# Saccharomyces cerevisiae KRE28 (Outer kinetochore KNL1 complex subunit KRE28)

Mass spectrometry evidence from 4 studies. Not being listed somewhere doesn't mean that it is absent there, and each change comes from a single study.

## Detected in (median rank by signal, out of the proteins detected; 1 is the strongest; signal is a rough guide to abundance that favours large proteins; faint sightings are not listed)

  cultured cells; no. 2800 of 4200 (2 studies, 2300 to 3200)

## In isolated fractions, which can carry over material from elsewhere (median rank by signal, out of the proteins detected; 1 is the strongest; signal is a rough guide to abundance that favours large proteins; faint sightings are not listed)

  cultured cells, chromatin; no. 1100 of 4600 (1 study)

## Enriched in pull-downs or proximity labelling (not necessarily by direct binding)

  anti-FLAG pull-downs of Sgo1-6His-3FLAG from benomyl-arrested Saccharomyces cerevisiae cells vs anti-FLAG pull-downs of untagged Sgo1 from benomyl-arrested Saccharomyces cerevisiae cells | Sgo1-FLAG pull-down vs untagged control | 9.3× (n=5)